# SLC9A8 – Sodium/hydrogen exchanger 8 in Homo sapiens [Q9Y2E8]

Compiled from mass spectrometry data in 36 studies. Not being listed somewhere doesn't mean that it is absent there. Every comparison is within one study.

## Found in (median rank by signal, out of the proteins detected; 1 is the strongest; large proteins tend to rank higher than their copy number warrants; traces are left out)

  VL-17A cells [#3000 of 6100 (1 study)]
  RCC4 cells [#3100 of 6300 (1 study)]
  A549 cells [#3900 of 7700 (2 studies, 2900 to 4900)]
  cardiac organoids [#3800 of 6600 (1 study)]
  LNCaP cells [#4600 of 8800 (1 study)]
  HT-29 cells [#4800 of 9400 (2 studies, 2800 to 6800)]
  Huh7 cells (Homo sapiens with MERS coronavirus) [#4200 of 6900 (1 study)]
  Huh7 cells [#4200 of 6900 (1 study)]
  IMR-90 cells [#4400 of 7500 (1 study)]
  OVCAR-3 cells [#4400 of 7300 (1 study)]
  PSN1 cells [#5100 of 8900 (1 study)]
  NCI-H660 cells [#5400 of 9500 (1 study)]
  MCF7 cells [#5000 of 7400 (2 studies, 3900 to 6200)]
  CD4+ T cells [#5300 of 7700 (1 study)]
  1321N1 cells [#6400 of 11000 (1 study)]
  PC-3 cells [#5900 of 9000 (1 study)]
  SW1463 cells [#5800 of 8600 (1 study)]
  U2OS cells [#5900 of 8700 (1 study)]
  SK-MEL-28 cells [#7200 of 11000 (1 study)]

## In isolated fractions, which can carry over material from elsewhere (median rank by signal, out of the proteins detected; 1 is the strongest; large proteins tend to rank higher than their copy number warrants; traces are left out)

  A549 cells, late endosomes (Homo sapiens with Influenza A virus) [#730 of 7200 (1 study)]
  A549 cells, early endosomes (Homo sapiens with Influenza A virus) [#1100 of 7400 (1 study)]

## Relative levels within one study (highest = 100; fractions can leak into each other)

  thyroid cancer cells 100, pleura cancer cell lines 75, central nervous system cancer cell lines 58, breast cancer cell lines 57, down to prostate cancer cell lines 26
  SK-BR-3 cells 100, HCC1954 cells 74, HCC70 cells 74, BT-549 cells 55, down to HCC1187 cells 43
  HCC1419 cells 100, T47D cells 77, SUM149PT cells 64, BT-20 cells 63, down to HCC1143 cells 47
  fractions of HEK293T cells: REEP5-positive ER membrane vesicles 100, microsomes 45, whole 13
  fractions of MDA-MB-231 cells: small extracellular vesicles 100, blebbisomes 49, large extracellular vesicles 49, motile vesicles 18

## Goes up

  gefitinib (48 h) vs untreated, both with control siRNA [human A431 epidermoid carcinoma cells]: 1.4× (n=3)
  bleomycin (60 ug/mL, 72 h) vs DMSO control [human A549 lung adenocarcinoma cells]: 1.5× (n=5)
  10 mM FAC vs untreated [human Huh7 hepatoma cells]: 1.6× (n=4)
  day 17 of differentiation vs day 0 iPSCs [human Ff-I01 iPSCs differentiated into hepatocyte-like cells in 2D culture]: 2.2× (n=2)
  ATP6V1E1 knockdown vs non-targeting control [lysosomes isolated by Lyso-IP from human K562 CRISPRi cells (total lysosomal extract)]: 1.4× (n=3)
  10 nM R1881 vs ethanol vehicle [human LNCaP cells grown in charcoal-stripped serum medium]: 3.2× (n=3)
  long-term estrogen-deprived (LTED) vs parental, both serum-starved and unstimulated [human MCF7 breast cancer cells]: 1.6× (n=3)
  long-term estrogen deprivation vs parental regular medium [human MCF7 breast cancer cells]: 1.7× (n=3)
  cisplatin-resistant vs cisplatin-sensitive [human MDA-MB-231 triple-negative breast cancer cells]: 3.4× (n=3)
  rosiglitazone vs DMSO (8 days) [in vitro differentiated human SGBS adipocytes]: 1.6× (n=3)

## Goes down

  serum starvation (0.01% FBS, 1 day) vs complete medium [proliferative early-passage human IMR90 lung fibroblasts]: 1.7× (n=3)
  day 7 of neuronal induction vs undifferentiated iPSCs [human iPSC-derived cells carrying doxycycline-inducible NGN2, cultured feeder-free]: quantified only in iPSC (n=3)
  day 14 of neuronal induction vs undifferentiated iPSCs [human iPSC-derived cells carrying doxycycline-inducible NGN2, cultured feeder-free]: 2× (n=3)
  squamous cell carcinoma vs adenocarcinoma [early-stage non-small cell lung cancer tumours]: 1.4× (n=32)
  large cell neuroendocrine carcinoma vs adenocarcinoma [early-stage non-small cell lung cancer tumours]: 1.5× (n=10)

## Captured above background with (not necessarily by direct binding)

  Kir2.1 Δ314-315 mutant BioID vs transmembrane control BioID [BirA*-FLAG bait BioID streptavidin pull-downs from human Flp-In T-REx 293 cells]: quantified only in Kir2.1 mutant (n=3)
  EGFP-MAST1 truncation mast27 pull-down vs EGFP alone [GFP-Trap pull-downs from human HEK293 cells overexpressing EGFP-tagged constructs]: quantified only in MAST1 trunc 27 (n=3)
  EGFP-MAST1 truncation mast116 pull-down vs EGFP alone [GFP-Trap pull-downs from human HEK293 cells overexpressing EGFP-tagged constructs]: quantified only in MAST1 trunc 116 (n=3)
  EGFP-MAST1 truncation mast168 pull-down vs EGFP alone [GFP-Trap pull-downs from human HEK293 cells overexpressing EGFP-tagged constructs]: quantified only in MAST1 trunc 168 (n=3)

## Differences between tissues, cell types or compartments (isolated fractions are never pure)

  late vs early endosomes, infected without amphotericin B [Homo sapiens A549 cells]: 1.7× higher (n=3)
  MoVes vs small EVs [extracellular vesicles from human MDA-MB-231 breast cancer cells]: 5.3× lower (n=3)